== RpS5b Small ribosomal subunit protein uS7B, Drosophila melanogaster [Q9VFE4] ==

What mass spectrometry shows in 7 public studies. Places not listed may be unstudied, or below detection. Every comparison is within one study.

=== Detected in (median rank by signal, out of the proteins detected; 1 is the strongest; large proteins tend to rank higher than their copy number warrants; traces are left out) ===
embryo — rank 160 of 1600 (1 study)
testis — rank 1000 of 5700 (1 study)
preblastoderm embryo extract — rank 920 of 2500 (1 study)
whole body — rank 1700 of 5100 (2 studies, 360 to 3100)

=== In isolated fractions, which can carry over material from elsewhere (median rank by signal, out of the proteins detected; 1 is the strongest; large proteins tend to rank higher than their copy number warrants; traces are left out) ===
embryo, nucleus — rank 98 of 3600 (1 study)

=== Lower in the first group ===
Lsp2 knockdown vs control — Drosophila melanogaster prepupae — 2.3x (n=6)